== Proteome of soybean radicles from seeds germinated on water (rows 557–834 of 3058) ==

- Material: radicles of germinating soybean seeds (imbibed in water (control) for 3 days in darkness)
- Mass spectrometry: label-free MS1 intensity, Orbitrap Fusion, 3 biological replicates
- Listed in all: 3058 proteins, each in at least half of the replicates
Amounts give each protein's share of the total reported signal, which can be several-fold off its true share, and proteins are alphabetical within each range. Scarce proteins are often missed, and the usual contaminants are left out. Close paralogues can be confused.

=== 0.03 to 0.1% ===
L-lactate dehydrogenase (GLYMA_05G058100); 3-hydroxy-3-methylglutaryl coenzyme A synthase (GLYMA_11G027000); Peptidyl-prolyl cis-trans isomerase (GLYMA_20G249300); Proteasome subunit beta (LOC100808133); Uncharacterized protein (LOC100810759).

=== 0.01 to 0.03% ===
Aldehyde dehydrogenase domain-containing protein (ALDH12A3); Succinate-semialdehyde dehydrogenase (ALDH5F2); methylmalonate-semialdehyde dehydrogenase (CoA acylating) (ALDH6B2); Aldehyde dehydrogenase family 7 member A1 (ALDH7B2); Seed biotinylated protein 68 kDa isoform (C6K8D1); Large ribosomal subunit protein uL15/eL18 domain-containing protein (C6SYU5); 60S ribosomal protein L13 (C6SYZ4); Acyl carrier protein (C6SZB8).
glutathione transferase (C6SZR4); CBS domain-containing protein (C6T3K4); 40S ribosomal protein S7 (C6T4Z2); Superoxide dismutase (C6T5D0); UTP--glucose-1-phosphate uridylyltransferase (C6T7U2); RRM domain-containing protein (C6TAU1); Dolichyl-diphosphooligosaccharide--protein glycosyltransferase 48 kDa subunit (C6TBS0); Uncharacterized protein (C6TBU4).
Uridine 5'-monophosphate synthase (C6TCX8); Peroxiredoxin (C6TFM7); 26S proteasome non-ATPase regulatory subunit 4 homolog (C6TGJ3); ATP citrate synthase (C6TGV7); Carboxypeptidase (C6TKX4); Uncharacterized protein (C6TLM5); Catalase (CAT5); Chalcone synthase 7 (CHS7).
Cytochrome P450 monooxygenase (CYP72A67); DHAR class glutathione S-transferase (DHAR3); Non-specific lipid-transfer protein (GLYMA_01G132500); Thaumatin-like protein (GLYMA_01G217700); 2-hydroxyisoflavanone dehydratase (GLYMA_01G239600); Histidine kinase/HSP90-like ATPase domain-containing protein (GLYMA_02G124500); UBC core domain-containing protein (GLYMA_02G199700); galactinol--sucrose galactosyltransferase (GLYMA_03G137900).
Cupin type-1 domain-containing protein (GLYMA_03G163500); Glucose-6-phosphate isomerase (GLYMA_04G032600); 14-3-3 protein SGF14b (GLYMA_04G092600); Lipoxygenase domain-containing protein (GLYMA_04G105500); Oleosin (GLYMA_05G004300); Puromycin-sensitive aminopeptidase (GLYMA_05G209200); Dynamin-related protein 5A (GLYMA_05G217300); Methyltransferase (GLYMA_06G020700).
Ribosomal protein L39e (GLYMA_06G064200); Cytochrome b5 heme-binding domain-containing protein (GLYMA_06G133300); Stem 28 kDa glycoprotein (GLYMA_07G014500); Nucleoside diphosphate kinase (GLYMA_07G115900); Complex III subunit II (GLYMA_08G031800); SHSP domain-containing protein (GLYMA_08G212000); Dehydrin (GLYMA_09G185500); 3-deoxy-8-phosphooctulonate synthase (GLYMA_09G244900).
RRM domain-containing protein (GLYMA_10G058500); Ureidoglycolate hydrolase (GLYMA_10G184900); 40S ribosomal protein S29 (GLYMA_10G258500); Asparagine synthetase [glutamine-hydrolyzing] (GLYMA_11G171400); Fructose-bisphosphate aldolase (GLYMA_12G037400); Protein disulfide-isomerase (GLYMA_12G172800); SHSP domain-containing protein (GLYMA_13G176500); Thioredoxin domain-containing protein (GLYMA_13G180400).
dihydroxy-acid dehydratase (GLYMA_13G207900); 40S ribosomal protein S6 (GLYMA_13G237800); Uncharacterized protein (GLYMA_13G318200); Uncharacterized protein (GLYMA_13G367000); Succinate dehydrogenase subunit 5, mitochondrial (GLYMA_14G081700); Translationally-controlled tumor protein homolog (GLYMA_15G148900); Phosphoglycerate kinase (GLYMA_15G262100); Inosine-5'-monophosphate dehydrogenase (GLYMA_15G263100).
S-adenosylmethionine synthase (GLYMA_17G039100); Thioredoxin (GLYMA_17G254200); NAD-dependent epimerase/dehydratase domain-containing protein (GLYMA_18G091500); Cysteine synthase (GLYMA_18G234600); Uncharacterized protein (GLYMA_18G299700); Glutathione synthetase (GLYMA_19G237700); Peptidyl-prolyl cis-trans isomerase (GLYMA_19G249000); SHSP domain-containing protein (GLYMA_20G015900).
Protein groES (GLYMA_20G017200); Eukaryotic translation initiation factor 3 subunit M (GLYMA_20G089400); DUF3700 domain-containing protein (GLYMA_20G150900); UDP glucuronic acid:soyasapogenol glucuronosyltransferase (GmCSyGT1); 18 kDa seed maturation protein (GMPM1); Soyasapogenol B glucuronide galactosyltransferase (GmSGT2); In2-1 protein (GSTL5); glutathione transferase (GSTU30).
alanine--glyoxylate transaminase (LOC100170738); Thaumatin-like protein (LOC100301882); Serine hydroxymethyltransferase (LOC100305381); 60S ribosomal protein L13 (LOC100305489); DNA/RNA-binding protein Alba-like domain-containing protein (LOC100305539); Oleosin (LOC100306353); Translocon-associated protein subunit beta (LOC100306406); NADH dehydrogenase [ubiquinone] 1 beta subcomplex subunit 7 (LOC100306450).
VOC domain-containing protein (LOC100306467); Uncharacterized protein (LOC100306653); Proteasome subunit beta (LOC100499664); Embryo-specific protein ATS3B (LOC100499692); UspA domain-containing protein (LOC100499728); Embryo-specific protein ATS3B (LOC100499779); 40S ribosomal protein S25 (LOC100499810); Cytochrome b-c1 complex subunit 7 (LOC100499867).
NAD(P)H dehydrogenase (quinone) (LOC100499870); Large ribosomal subunit protein eL14 domain-containing protein (LOC100499889); Cytochrome c domain-containing protein (LOC100500015); Large ribosomal subunit protein uL6 N-terminal domain-containing protein (LOC100500022); ATP synthase subunit d, mitochondrial (LOC100500032); monodehydroascorbate reductase (NADH) (LOC100500084); UMP-CMP kinase (LOC100500111); SHSP domain-containing protein (LOC100500475).
4-hydroxy-4-methyl-2-oxoglutarate aldolase (LOC100500691); Uncharacterized protein (LOC100526893); Mitochondrial import inner membrane translocase subunit (LOC100526964); Uncharacterized protein (LOC100526984); Single-stranded DNA binding protein Ssb-like OB fold domain-containing protein (LOC100526985); VOC domain-containing protein (LOC100527071); 60S acidic ribosomal protein P3 (LOC100527385); Uncharacterized protein (LOC100527559).
Enoyl reductase (ER) domain-containing protein (LOC100775182); Bifunctional aspartate aminotransferase and glutamate/aspartate-prephenate aminotransferase (LOC100776446); Eukaryotic translation initiation factor 3 subunit G (LOC100776807); Prohibitin (LOC100777248); Uncharacterized protein (LOC100777319); NADH dehydrogenase [ubiquinone] flavoprotein 1, mitochondrial (LOC100777389); Uncharacterized protein (LOC100777472); Uncharacterized protein (LOC100777972).
RNA helicase (LOC100778091); Ubiquitin receptor RAD23 (LOC100778187); Ig-like domain-containing protein (LOC100778196); 2-hydroxyacyl-CoA lyase (LOC100778257); Methyltransferase (LOC100778611); Uncharacterized protein (LOC100778658); Vesicle-fusing ATPase (LOC100779259); ATP synthase subunit delta', mitochondrial (LOC100780778).
Eukaryotic translation initiation factor 4C (LOC100780794); Pyruvate dehydrogenase E1 component subunit alpha (LOC100781250); Aspartyl aminopeptidase (LOC100781379); Isocitrate dehydrogenase (LOC100781465); RNA helicase (LOC100781743); Succinate--CoA ligase (LOC100782001); Malic enzyme (LOC100782096); Ribonuclease (LOC100782692).
K Homology domain-containing protein (LOC100782717); Pyrophosphate--fructose 6-phosphate 1-phosphotransferase subunit beta (LOC100782857); Uncharacterized protein (LOC100783652); Large ribosomal subunit protein uL6 N-terminal domain-containing protein (LOC100785356); CBS domain-containing protein (LOC100785689); 40S ribosomal protein SA (LOC100786575); NmrA-like domain-containing protein (LOC100786578); diaminopimelate decarboxylase (LOC100786832).
Uncharacterized protein (LOC100787285); TOG domain-containing protein (LOC100787600); Tubulin beta chain (LOC100788253); Uncharacterized protein (LOC100788468); Peptidase C1A papain C-terminal domain-containing protein (LOC100788988); NAD(P)H dehydrogenase (quinone) (LOC100789057); ATP synthase subunit beta (LOC100789705); Glyceraldehyde-3-phosphate dehydrogenase (LOC100789951).
Thioredoxin reductase (LOC100790557); glutamate-1-semialdehyde 2,1-aminomutase (LOC100790574); asparagine--tRNA ligase (LOC100790605); Uncharacterized protein (LOC100790689); Uncharacterized protein (LOC100791001); glucomannan 4-beta-mannosyltransferase (LOC100791645); Cytochrome b5 heme-binding domain-containing protein (LOC100791779); spermidine synthase (LOC100792107).
Small ubiquitin-related modifier (LOC100792299); 60S ribosomal protein L7a (LOC100792324); EF-hand domain-containing protein (LOC100792416); PCI domain-containing protein (LOC100793480); Eukaryotic translation initiation factor 3 subunit I (LOC100793485); Peptidase A1 domain-containing protein (LOC100794269); Ribonuclease (LOC100794481); Uncharacterized protein (LOC100794483).
UBA domain-containing protein (LOC100794687); Uncharacterized protein (LOC100794696); RNA helicase (LOC100795032); Stress-response A/B barrel domain-containing protein (LOC100795145); Ras-related protein Rab7 (LOC100795309); NAD-dependent epimerase/dehydratase domain-containing protein (LOC100796585); Cytochrome c domain-containing protein (LOC100796742); Benzyl alcohol O-benzoyltransferase (LOC100797017).
Small ribosomal subunit protein uS5 (LOC100797105); Eukaryotic translation initiation factor 3 subunit E (LOC100797748); dihydropyrimidinase (LOC100797867); Large ribosomal subunit protein uL15/eL18 domain-containing protein (LOC100798197); dynamin GTPase (LOC100798346); Monocopper oxidase-like protein SKU5 (LOC100798971); Aldose 1-epimerase (LOC100798975); Acid beta-fructofuranosidase (LOC100799487).
Eukaryotic translation initiation factor 3 subunit D (LOC100799613); Tubulin alpha chain (LOC100799688); Water stress and hypersensitive response domain-containing protein (LOC100800203); Pre-mRNA-processing factor 19 (LOC100800213); Protein groES (LOC100800967); WIT1/2 N-terminal helical bundle domain-containing protein (LOC100801514); Ubiquitin carboxyl-terminal hydrolase (LOC100802120); T-complex protein 1 subunit gamma (LOC100802143).
Clathrin heavy chain (LOC100802224); Uncharacterized protein (LOC100802347); Uncharacterized protein (LOC100802570); DJ-1/PfpI domain-containing protein (LOC100803116); ATP-dependent 6-phosphofructokinase (LOC100803139); Xaa-Pro aminopeptidase (LOC100803268); 6-phosphogluconate dehydrogenase, decarboxylating (LOC100803740); DUF642 domain-containing protein (LOC100804119).
dihydropyrimidine dehydrogenase (NADP(+)) (LOC100804632); Uncharacterized protein (LOC100805610); E2 ubiquitin-conjugating enzyme (LOC100805631); Elongation factor Tu (LOC100805960); serine--tRNA ligase (LOC100806082); Alpha/beta hydrolase fold-3 domain-containing protein (LOC100806530); Dolichyl-diphosphooligosaccharide--protein glycosyltransferase subunit 2 (LOC100806815); Coatomer subunit delta (LOC100806837).
RRM domain-containing protein (LOC100807155); Actin (LOC100807341); NADP-dependent oxidoreductase domain-containing protein (LOC100807798); Leucine aminopeptidase (LOC100807911); ATP-dependent 6-phosphofructokinase (LOC100807957); Phosphotransferase (LOC100808324); Ribosomal protein (LOC100808580); V-type proton ATPase subunit D (LOC100808847).
Ketoreductase domain-containing protein (LOC100809416); Eukaryotic translation initiation factor 3 subunit K (LOC100809546); glutamate--tRNA ligase (LOC100809656); Enoyl reductase (ER) domain-containing protein (LOC100809668); Protein TIC110, chloroplastic (LOC100810328); Calnexin homolog (LOC100810595); Glutathione reductase (LOC100810846); fumarate hydratase (LOC100810850).
mitochondrial processing peptidase (LOC100811552); Large ribosomal subunit protein uL6 N-terminal domain-containing protein (LOC100811720); Eukaryotic translation initiation factor 3 subunit F (LOC100811797); Prefoldin subunit 2 (LOC100812005); P-type Ca(2+) transporter (LOC100812151); ACT domain-containing protein (LOC100812202); GrpE protein homolog (LOC100812682); Fibronectin type III-like domain-containing protein (LOC100812757).
2-isopropylmalate synthase (LOC100812918); Dihydrolipoamide acetyltransferase component of pyruvate dehydrogenase complex (LOC100813087); threonine synthase (LOC100813292); Pectinesterase (LOC100813592); CS domain-containing protein (LOC100813799); Nodulin-related protein 1 (LOC100813859); O-fucosyltransferase family protein (LOC100813879); Ubiquitin receptor RAD23 (LOC100814162).
PCI domain-containing protein (LOC100814379); Uncharacterized protein (LOC100814402); Uncharacterized protein (LOC100814469); 3-hydroxyisobutyryl-CoA hydrolase (LOC100815230); superoxide dismutase (LOC100815376); Succinate dehydrogenase [ubiquinone] iron-sulfur subunit, mitochondrial (LOC100815377); Coatomer subunit beta' (LOC100815780); Pyruvate kinase (LOC100815822).
Pectinesterase (LOC100815836); Uncharacterized protein (LOC100816352); Tubulin beta chain (LOC100816898); PCI domain-containing protein (LOC100817016); Probable glucan 1,3-alpha-glucosidase (LOC100817168); Eukaryotic translation initiation factor 3 subunit B (LOC100817394); Large ribosomal subunit protein uL18 C-terminal eukaryotes domain-containing protein (LOC100817746); RNA helicase (LOC100817948).
Clathrin light chain (LOC100818117); YTH domain-containing family protein (LOC100819200); Plasma membrane ATPase (LOC100819324); Triosephosphate isomerase, chloroplastic (LOC100819824); UBC core domain-containing protein (LOC547652); 3-ketoacyl-CoA thiolase (LOC547735); Uncharacterized protein (LOC547838); Beta-ketoacyl-ACP synthetase I-2 (LOC548028).
Purple acid phosphatase (Pap3); Protein disulfide isomerase S-2 (PDIS-2); 35 kDa seed maturation protein (pGmPM18); Uncharacterized protein (PIP1-10); Low-temperature-induced 65 kDa protein (PM39); Basic 7S globulin 2 (Q8RVH5); 24 kDa protein SC24 (Q8W0V9); Acyl-[acyl-carrier-protein] desaturase (SACPD-B).
Glycosyltransferase (UGT91H4).